# CTSB, Cathepsin B in Homo sapiens [P07858] (entries 1 to 286 of 1430)

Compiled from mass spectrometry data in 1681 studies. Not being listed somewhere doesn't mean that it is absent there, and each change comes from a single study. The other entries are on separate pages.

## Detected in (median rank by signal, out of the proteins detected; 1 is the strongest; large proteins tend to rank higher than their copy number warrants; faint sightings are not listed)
blood outgrowth endothelial cells; no. 16 of 8300 (1 study)
induced hepatocytes; no. 15 of 5900 (1 study)
macrophages; no. 12 of 3600 (2 studies, 6 to 18)
iPSC-derived macrophages; no. 14 of 4500 (4 studies, 4 to 36)
thyroid gland; no. 15 of 4000 (3 studies, 12 to 63)
cardiac endothelial cells; no. 22 of 8400 (1 study)
microglia; no. 23 of 7200 (1 study)
endothelial colony forming cells; no. 32 of 8300 (1 study)
lung endothelial cells; no. 33 of 8500 (1 study)
kidney endothelial cells; no. 38 of 8500 (1 study)
tumor-associated macrophages; no. 29 of 4700 (2 studies, 8 to 50)
liver endothelial cells; no. 40 of 8400 (1 study)
iPSC-derived microglia; no. 34 of 4800 (4 studies, 2 to 790)
aortic smooth muscle cells; no. 40 of 5300 (1 study)
limbal epithelial stem cells; no. 36 of 4100 (1 study)
K029A cells; no. 47 of 6600 (1 study)
circulating osteoprogenitor cells; no. 31 of 2900 (1 study)
lymph node; no. 28 of 2000 (1 study)
brain endothelial cells; no. 62 of 8500 (1 study)
3D intestinal model; no. 23 of 1100 (1 study)
monocyte-derived macrophages; no. 44 of 3400 (11 studies, middle half 10 to 66)
bronchial epithelial cells (Homo sapiens with Severe acute respiratory syndrome-related coronavirus); no. 56 of 5400 (1 study)
gingival fibroblasts (Homo sapiens with Human alphaherpesvirus 1); no. 61 of 5200 (1 study)
testicular peritubular cells; no. 43 of 2600 (2 studies, 39 to 47)
bronchial epithelial cells (Homo sapiens with Severe acute respiratory syndrome coronavirus 2); no. 66 of 5400 (1 study)
hTERT-BJ-5ta fibroblasts; no. 44 of 2300 (1 study)
DKFZ-BT66 cells; no. 73 of 5700 (1 study)
thyroid; no. 43 of 1900 (3 studies, 20 to 320)
stem cell-derived islets; no. 67 of 4700 (1 study)
meibomian gland carcinoma cells; no. 62 of 3800 (1 study)
cytotrophoblast progenitor cells; no. 55 of 2900 (1 study)
dermal fibroblasts; no. 81 of 5300 (10 studies, middle half 32 to 120)
cultured adipocytes; no. 90 of 6000 (1 study)
3D intestinal model (Homo sapiens with Entamoeba histolytica); no. 41 of 1200 (1 study)
DKFZ-BT40 cells; no. 90 of 5600 (1 study)
adipose tissue mast cells; no. 66 of 3000 (1 study)
skin tumor; no. 72 of 3500 (2 studies, 65 to 79)
bone marrow mesenchymal stromal cells; no. 86 of 4800 (2 studies, 43 to 130)
ReN-derived astrocytes; no. 62 of 2300 (1 study)
menstrual blood-derived mesenchymal stem cells; no. 46 of 1300 (1 study)
coronary artery endothelial cells; no. 80 of 3900 (4 studies, 52 to 270)
HFF-1 cells (Homo sapiens with Monkeypox virus); no. 73 of 3000 (1 study)
hepatocyte-like cells; no. 87 of 3300 (1 study)
cancer-associated fibroblasts; no. 120 of 6700 (2 studies, 34 to 220)
tear fluid and conjunctival cells; no. 51 of 1100 (1 study)
ovarian tumor; no. 140 of 7300 (3 studies, 130 to 230)
granulosa cells; no. 110 of 4000 (4 studies, 88 to 230)
LPS141 cells; no. 140 of 6600 (1 study)
skin mast cells; no. 95 of 2900 (1 study)
skin fibroblasts; no. 110 of 3900 (10 studies, middle half 80 to 210)
pericytes (Homo sapiens with Severe acute respiratory syndrome coronavirus 2); no. 150 of 6500 (1 study)
monocytes (Homo sapiens with Zika virus); no. 98 of 2800 (1 study)
iPSC-derived astrocytes; no. 150 of 6800 (4 studies, 77 to 240)
differentiated SH-SY5Y cells; no. 68 of 1300 (1 study)
3D bone model; no. 110 of 3300 (1 study)
differentiated neurons; no. 110 of 3200 (1 study)
cholangiocytes; no. 160 of 7500 (1 study)
tear fluid; no. 92 of 2100 (8 studies, middle half 79 to 160)
foreskin fibroblasts; no. 110 of 3000 (3 studies, 81 to 210)
CuFi-5 cells; no. 130 of 3700 (1 study)
cardiac microtissue; no. 120 of 3300 (1 study)
SK-MEL-28 cells; no. 180 of 7000 (2 studies, 150 to 210)
osteoblasts; no. 180 of 7100 (1 study)
QH cells; no. 130 of 3500 (1 study)
placenta barrier model; no. 180 of 7000 (1 study)
BJ-5ta cells; no. 170 of 6400 (1 study)
cardiac fibroblasts; no. 120 of 3200 (2 studies, 120 to 130)
SK-HEP-1 cells; no. 130 of 3600 (1 study)
iPSC-derived midbrain progenitor cells; no. 180 of 6700 (1 study)
intestinal organoid monolayers (Homo sapiens with microbial community); no. 180 of 6300 (1 study)
HFFF2 cells; no. 180 of 6700 (1 study)
VL-17A cells; no. 180 of 6100 (1 study)
keratinocytes; no. 150 of 4100 (6 studies, 15 to 750)
HFF-1 cells (Homo sapiens with Human betaherpesvirus 5); no. 160 of 5100 (1 study)
lentoid bodies; no. 220 of 8700 (1 study)
Tig120 fibroblasts; no. 140 of 3500 (1 study)
LS1034 cells; no. 210 of 7900 (1 study)
lung adenocarcinoma cells; no. 180 of 5600 (3 studies, 130 to 190)
HSMM-C3 cells; no. 150 of 4100 (1 study)
HUVEC; no. 190 of 6000 (7 studies, 55 to 470)
head and neck squamous cell carcinoma tumor; no. 230 of 9200 (1 study)
prostate cancer organoids; no. 200 of 7100 (1 study)
synovial fibroblasts; no. 110 of 2200 (3 studies, 37 to 190)
bone marrow stromal stem cells; no. 150 of 3700 (1 study)
low-grade serous ovarian carcinoma cell lines; no. 180 of 5500 (1 study)
pericytes (Homo sapiens with Human immunodeficiency virus 1 with Severe acute respiratory syndrome coronavirus 2); no. 200 of 6500 (1 study)
HFF-1 cells; no. 170 of 4700 (4 studies, 78 to 230)
choroid plexus organoids; no. 200 of 6300 (1 study)
liver metastasis; no. 210 of 7000 (1 study)
monocyte-derived dendritic cells; no. 120 of 2100 (1 study)
myocardium; no. 140 of 2800 (1 study)
myotubes; no. 130 of 2500 (3 studies, 120 to 630)
medulla-derived Silk-Ovarioids; no. 62 of 580 (1 study)
aortic endothelial cells; no. 200 of 6100 (2 studies, 40 to 360)
iPSC-derived midbrain dopaminergic neurons; no. 210 of 6800 (2 studies, 66 to 360)
kidney tubular epithelial cells; no. 250 of 9200 (1 study)
umbilical vein endothelial cells; no. 170 of 4100 (6 studies, 100 to 640)
coronary artery smooth muscle cells; no. 160 of 3600 (2 studies, 100 to 220)
ARPE-19 cells; no. 220 of 6600 (2 studies, 180 to 260)
iPSC-derived retinal pigment epithelium; no. 240 of 7600 (1 study)
dermal interstitial fluid; no. 98 of 1300 (1 study)
Burkitt lymphoma tumor; no. 190 of 4900 (1 study)
lung microvascular endothelial cells; no. 190 of 4600 (1 study)
pancreatic cancer cell lines; no. 170 of 3500 (1 study)
organotypic epidermis; no. 240 of 6700 (1 study)
pericytes; no. 230 of 6500 (1 study)
astrocytes (Homo sapiens with Human immunodeficiency virus 1 with Severe acute respiratory syndrome coronavirus 2); no. 220 of 5600 (1 study)
endometrium; no. 180 of 4000 (1 study)
sweat; no. 90 of 920 (2 studies, 86 to 95)
vertebra; no. 230 of 5700 (1 study)
monocytes; no. 160 of 2900 (4 studies, 91 to 590)
astrocytes (Homo sapiens with Severe acute respiratory syndrome coronavirus 2); no. 220 of 5600 (1 study)
MNT-1 cells; no. 230 of 5800 (2 studies, 110 to 350)
cortex-derived Silk-Ovarioids; no. 74 of 580 (1 study)
articular chondrocytes; no. 200 of 4000 (2 studies, 25 to 370)
JHOC-5 cells; no. 260 of 6900 (2 studies, 260 to 270)
HepaRG cells; no. 150 of 2200 (3 studies, 99 to 230)
astrocytes; no. 210 of 4000 (3 studies, 180 to 220)
melanoma; no. 280 of 7300 (3 studies, 110 to 580)
myospheres; no. 160 of 2500 (1 study)
dental pulp stem cells; no. 220 of 4400 (1 study)
hepatocyte spheroids; no. 190 of 3200 (3 studies, 140 to 410)
H441 cells; no. 290 of 7600 (3 studies, 170 to 390)
BT40 cells; no. 230 of 4600 (1 study)
PANC-1 and stellate cell co-culture; no. 160 of 2200 (1 study)
aortic valve; no. 210 of 3800 (1 study)
HepG2 cells; no. 270 of 5800 (21 studies, middle half 180 to 430)
iPSC-derived podocytes; no. 200 of 3400 (1 study)
cardiac organoids; no. 260 of 5200 (2 studies, 220 to 290)
pancreatic tumor; no. 260 of 5100 (4 studies, 170 to 330)
iPSC-derived endothelial cells; no. 300 of 6700 (1 study)
KGN cells; no. 230 of 4100 (3 studies, 86 to 270)
trophoblast stem cells; no. 260 of 5200 (2 studies, 250 to 270)
carotid artery; no. 170 of 2200 (1 study)
endometrial stromal cells; no. 130 of 1300 (1 study)
C3A cells; no. 210 of 3400 (1 study)
SCC-25 cells; no. 210 of 3300 (1 study)
HepAD38 cells; no. 240 of 4400 (1 study)
brain microvascular endothelial cells; no. 260 of 4900 (5 studies, 130 to 580)
skin organoid epidermis; no. 310 of 7100 (1 study)
vertebral bone marrow; no. 100 of 760 (1 study)
sonicate fluid; no. 160 of 1900 (2 studies, 130 to 200)
BE(2)-C cells; no. 280 of 5400 (2 studies, 260 to 290)
SK-N-SH cells; no. 220 of 3300 (1 study)
fibroblasts; no. 290 of 5700 (6 studies, 110 to 690)
jejunal enterocytes; no. 300 of 6200 (1 study)
bone marrow stromal cells; no. 200 of 2800 (2 studies, 110 to 300)
epiretinal membrane; no. 130 of 1200 (1 study)
pancreatic β-like cell spheroids; no. 190 of 2400 (1 study)
HCA2 fibroblasts; no. 170 of 2000 (1 study)
stratum corneum; no. 230 of 3500 (1 study)
mesenchymal stem cells; no. 270 of 4800 (4 studies, 120 to 480)
melanoma tumor; no. 200 of 2700 (1 study)
proximal tubular epithelial cells; no. 310 of 6400 (1 study)
mesangial cells; no. 330 of 6800 (1 study)
pleura; no. 290 of 5500 (1 study)
nasal epithelium ALI culture; no. 260 of 4300 (1 study)
colorectal tumor; no. 250 of 4000 (5 studies, 160 to 2300)
brown adipocytes; no. 220 of 3100 (1 study)
iris; no. 210 of 2800 (1 study)
leukemic stem/progenitor cells; no. 360 of 7800 (1 study)
Hs68 cells; no. 140 of 1200 (1 study)
lung tumor; no. 280 of 4700 (5 studies, 270 to 740)
KM12C cells; no. 340 of 6800 (1 study)
U-87 MG cells; no. 300 of 5200 (4 studies, 240 to 1100)
AML blasts; no. 320 of 5800 (2 studies, 73 to 560)
HPAF-II cells; no. 220 of 2700 (3 studies, 94 to 360)
peripheral blood leukocytes; no. 270 of 4100 (1 study)
semen; no. 110 of 720 (1 study)
kidney organoids; no. 260 of 3800 (2 studies, 180 to 340)
ileum; no. 250 of 3500 (1 study)
HGEK-16 gingival keratinocytes (Homo sapiens with Aggregatibacter actinomycetemcomitans); no. 240 of 3300 (1 study)
primary hepatocytes; no. 300 of 4900 (3 studies, 260 to 350)
myoblasts; no. 220 of 2700 (2 studies, 160 to 280)
bone marrow mesenchymal stem cells; no. 270 of 4000 (3 studies, 200 to 1400)
oral squamous cell carcinoma tissue; no. 180 of 1700 (1 study)
intracranial artery; no. 89 of 420 (1 study)
carotid atherosclerotic plaque; no. 240 of 3000 (2 studies, 170 to 310)
SK-OV-3 cells; no. 270 of 3900 (5 studies, 130 to 690)
SW48 cells; no. 250 of 3400 (1 study)
HGEK-16 gingival keratinocytes (Homo sapiens with Aggregatibacter aphrophilus); no. 250 of 3300 (1 study)
2102Ep cells; no. 250 of 3200 (1 study)
iPSC-derived myoblasts; no. 340 of 5700 (1 study)
tumor pericytes; no. 330 of 5600 (1 study)
hepatic stellate cells; no. 360 of 6400 (1 study)
SK-MEL-2 cells; no. 360 of 6600 (1 study)
skeletal muscle myotubes; no. 260 of 3400 (2 studies, 54 to 470)
liver; no. 310 of 4700 (20 studies, middle half 210 to 550)
SGBS preadipocytes; no. 230 of 2600 (1 study)
air-liquid interface bronchial epithelial cultures (Homo sapiens with Rhinovirus C); no. 200 of 1900 (1 study)
KM12SM cells; no. 370 of 6700 (1 study)
EBC-1 cells; no. 320 of 5000 (2 studies, 200 to 440)
HT-1080 cells; no. 320 of 5000 (5 studies, 280 to 700)
ascending colon; no. 220 of 2300 (1 study)
THP-1 macrophages; no. 260 of 3200 (11 studies, middle half 170 to 610)
HFFF2 cells (Homo sapiens with Human betaherpesvirus 5); no. 380 of 6800 (1 study)
monocyte-derived mature dendritic cells; no. 290 of 3900 (1 study)
epidermal keratinocytes; no. 250 of 2900 (3 studies, 99 to 1300)
uterine fluid; no. 230 of 2400 (1 study)
bone marrow mesenchymal progenitor cells; no. 280 of 3500 (1 study)
RPTEC/TERT1 cells; no. 280 of 3300 (2 studies, 200 to 350)
bronchial epithelial cells; no. 300 of 3700 (3 studies, 53 to 340)
kidney cortex; no. 330 of 4600 (2 studies, 310 to 350)
HGEK-16 gingival keratinocytes; no. 270 of 3100 (1 study)
gingival epithelial cells; no. 160 of 1100 (1 study)
thrombus; no. 240 of 2300 (1 study)
WI-38 cells; no. 250 of 2500 (1 study)
NBL-S cells; no. 310 of 3900 (1 study)
BJ fibroblasts; no. 250 of 2500 (1 study)
pelvis; no. 370 of 5400 (1 study)
nasal epithelium ALI culture (Homo sapiens with Severe acute respiratory syndrome coronavirus 2); no. 330 of 4300 (1 study)
NLF cells; no. 300 of 3600 (1 study)
mural thrombus; no. 210 of 1700 (1 study)
monocyte-derived mature dendritic cells (Homo sapiens with Human alphaherpesvirus 2); no. 320 of 3900 (1 study)
THP-1 cells (Homo sapiens with Mycobacterium marinum); no. 280 of 3100 (1 study)
hepatic progenitor cells; no. 300 of 3400 (1 study)
liver spheroids; no. 320 of 3700 (2 studies, 310 to 320)
dentate gyrus; no. 360 of 4900 (1 study)
honeycomb cyst airway; no. 310 of 3500 (1 study)
inner limiting membrane; no. 140 of 670 (1 study)
abdominal aorta; no. 130 of 600 (1 study)
HFFF-TERT fibroblasts (Homo sapiens with Human betaherpesvirus 5); no. 440 of 7000 (2 studies, 370 to 510)
HCC1937 cells; no. 340 of 4100 (1 study)
bone marrow leukemic blasts; no. 250 of 2200 (1 study)
lung; no. 300 of 3100 (11 studies, middle half 260 to 580)
N/TERT-1 keratinocytes; no. 440 of 6900 (1 study)
internal thoracic artery endothelial cells; no. 300 of 3000 (1 study)
germinal vesicle oocytes; no. 420 of 6000 (1 study)
intermediate monocytes; no. 350 of 4100 (1 study)
neuroepithelial stem cells; no. 310 of 3200 (1 study)
epithelium overlying fibroblastic foci; no. 270 of 2500 (1 study)
HGEK-16 gingival keratinocytes (Homo sapiens with Aggregatibacter aphrophilus with Aggregatibacter actinomycetemcomitans); no. 310 of 3300 (1 study)
OVCAR-3 cells; no. 470 of 7300 (3 studies, 370 to 800)
SNU-423 cells; no. 440 of 6600 (1 study)
mature monocyte-derived dendritic cells; no. 340 of 3800 (1 study)
skin-derived mast cells; no. 350 of 4100 (1 study)
DU145 cells; no. 430 of 6200 (2 studies, 410 to 450)
amnion; no. 250 of 2100 (1 study)
iPSC-derived cardiomyocytes; no. 430 of 6000 (7 studies, 200 to 4100)
myoblasts (Homo sapiens with Zika virus); no. 320 of 3300 (1 study)
colon mucosa; no. 340 of 3700 (4 studies, 290 to 350)
interventricular septum; no. 410 of 5400 (1 study)
ocular surface; no. 220 of 1600 (1 study)
hTERT RPE-1 cells; no. 470 of 7100 (3 studies, 320 to 970)
SK-N-SH cells (Homo sapiens with Japanese encephalitis virus); no. 320 of 3200 (1 study)
distal colon; no. 220 of 1600 (1 study)
dermal lymphatic endothelial cells; no. 380 of 4600 (1 study)
pancreatic ductal adenocarcinoma xenograft (Homo sapiens with Mus musculus); no. 300 of 2800 (1 study)
urine; no. 160 of 810 (14 studies, middle half 120 to 180)
Capan-2 cells; no. 280 of 2400 (3 studies, 230 to 430)
monocyte-derived mature dendritic cells (Homo sapiens with Human alphaherpesvirus 1); no. 360 of 3900 (1 study)
SNU-387 cells; no. 460 of 6300 (2 studies)
mobilized peripheral blood CD34+ cells; no. 540 of 8300 (1 study)
SK-MEL-239 cells; no. 400 of 4700 (1 study)
alveolar type 2 epithelial cells; no. 300 of 2600 (1 study)
iPSC-derived dopaminergic neurons; no. 550 of 8800 (1 study)
Calu-3 cells; no. 510 of 7400 (2 studies, 440 to 580)
OVCAR-8 cells; no. 460 of 6000 (3 studies, 440 to 2700)
HEL cells; no. 440 of 5500 (1 study)
blastocyst; no. 450 of 5800 (1 study)
N/TERT keratinocytes; no. 410 of 4700 (1 study)
SK-N-SH cells (Homo sapiens with Severe acute respiratory syndrome coronavirus 2); no. 410 of 4600 (1 study)
renal proximal tubular epithelial cells; no. 520 of 7500 (1 study)
nasal secretions; no. 220 of 1400 (1 study)
retinal pigment epithelium; no. 510 of 7100 (1 study)
rectal cancer; no. 380 of 4000 (1 study)
proximal colon; no. 240 of 1600 (1 study)
glioblastoma; no. 360 of 3400 (8 studies, middle half 290 to 1100)
left atrium; no. 450 of 5300 (1 study)
pancreatic islets; no. 420 of 4700 (3 studies, 270 to 1300)
cartilage chondrocytes; no. 350 of 3100 (1 study)
feces; no. 150 of 610 (1 study)
renal proximal tubular epithelial cells (Homo sapiens with BK polyomavirus); no. 540 of 7500 (1 study)
fibroblasts (Homo sapiens with Murine respirovirus); no. 540 of 7300 (1 study)
Caco-2 cells; no. 440 of 4900 (6 studies, 150 to 1100)
colorectal cancer organoids; no. 430 of 4600 (4 studies, 69 to 1800)
HSC-6 cells; no. 360 of 3200 (1 study)
sputum; no. 240 of 1400 (4 studies, 140 to 770)
metastatic pancreatic ductal adenocarcinoma tumor; no. 540 of 7000 (1 study)
femoral artery; no. 390 of 3600 (1 study)
motor cortex; no. 360 of 3000 (1 study)
RCC4 cells; no. 520 of 6300 (1 study)
MRC-5 cells; no. 320 of 2400 (2 studies, 69 to 570)
EA.hy926 cells; no. 580 of 7900 (2 studies, 120 to 1000)
HBLAK cells; no. 320 of 2400 (1 study)
placenta; no. 260 of 1600 (3 studies, 240 to 480)